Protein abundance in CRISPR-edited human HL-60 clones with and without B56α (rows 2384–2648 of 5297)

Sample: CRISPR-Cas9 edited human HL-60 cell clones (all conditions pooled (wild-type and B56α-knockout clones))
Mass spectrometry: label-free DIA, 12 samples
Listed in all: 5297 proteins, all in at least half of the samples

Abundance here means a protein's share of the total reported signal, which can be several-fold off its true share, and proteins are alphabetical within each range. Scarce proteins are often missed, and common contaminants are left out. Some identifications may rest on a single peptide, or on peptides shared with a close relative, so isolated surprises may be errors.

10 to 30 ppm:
AAAS
AAK1
ABCD1
ABHD16A
ACADSB
ACP2
ACYP1
ADAM10
AGPAT5
ANKMY2
APOBEC3C
ARAF
ARID4A
ARL2
ARL8B
ARMC1
ATM
ATP11B
ATP6V1D
ATXN2L
BLOC1S1
BRAT1
BRD4
C12orf57
C8orf33
CCNA2
CCS
CDC26
CERT1
CHCHD5
CHM
CHMP1A
CHP1
CHUK
CKAP2
CLASP2
CLCC1
CLGN
COQ5
CTU1
CUL4B
DCUN1D1
DDX52
DHODH
DHX35
DIDO1
DLG1
DMAP1
DNAJB1
DNTTIP1
DOCK11
DOK3
DRP2
DUS1L
DUT
ELMO2
ELOC
ELP3
ERCC3
ERCC6L
ERGIC3
ETNK1
EXOSC9
FAHD2A
FAM3C
FASTKD5
FBRSL1
FBXL12
FIBP
GLA
GLMN
GLUL
GOLM1
GPATCH1
GPX4
GSK3B
GTSE1
GUSB
H3-7
HAUS1
HAUS5
HECTD1
HIBCH
HMCES
HMOX2
HSBP1
HSP90AB2P
HTT
IDH2
IFT27
IGSF8
INCENP
INTS8
IREB2
IRF3
KATNA1
KIAA0319L
KIFBP
LANCL2
LGALS9
LIMD1
LPCAT1
LRCH1
LRRK1
LYRM7
MANBA
MBD2
MED14
MED24
METTL2A
MGST3
MICOS13
MIF4GD
MLLT1
MNAT1
MOB4
MORC2
MRM1
MRPS10
MRPS11
MRPS15
MRPS5
MTM1
MTRR
MTX1
MYO9B
NCOA4
NDUFA7
NDUFB7
NDUFC2
NDUFS1
NEDD1
NFKBIE
NKTR
NME3
NOA1
NOP14
NOTCH2
NRAS
NUB1
NUP107
NUP85
ORC2
PALD1
PDCD2
PDHX
PDIA5
PFN2
PHIP
PI4KA
PIGU
PISD
PITPNA
PLEKHG4
POLDIP3
PPFIA3
PPIL3
PPIP5K2
PPM1A
PPME1
PPP1R11
PPT1
PPWD1
PRKAG1
PRPF31
PRPF38B
PRPS1
PSMD10
PSPC1
PTGES3
QRICH1
RAD54L2
RBMXL1
RDH14
REEP5
RETREG3
RGS18
RHOC
RIDA
RIMOC1
RNASE3
RNASEH2B
RNF138
RPS19BP1
RPUSD2
RSU1
SAAL1
SBNO1
SCAMP3
SCD
SDAD1
SDF2
SEC24A
SEC61G
SELENOF
SEPTIN11
SETD1A
SETD3
SF1
SFXN2
SGF29
SHOC2
SHPK
SLC4A2
SLFN13
SMAP1
SMG5
SPC24
SPI1
SS18
SSU72
STAT1
STK25
STX18
SUCLG2
SURF2
SUV39H1
SYK
SZRD1
TAPBP
TARS1
TATDN1
TBCB
TIMELESS
TIMM29
TMEM165
TOMM40
TOMM5
TOR1AIP1
TOR1B
TP53RK
TPBG
TRABD
TRAF3IP3
TRIM24
TRIM56
TRIP4
TRMT2A
TSG101
TTC9C
TTF2
TTI1
TTK
TXLNG
TXN2
UBA5
UBE2A
UBE2R2
UBFD1
UFD1
UQCC2
USP13
UTP3
VAC14
VPS18
WASF2
WNK1
YKT6
YTHDC2
YTHDF1
YY1
ZC3H8
ZFC3H1
ZFPL1
ZNHIT6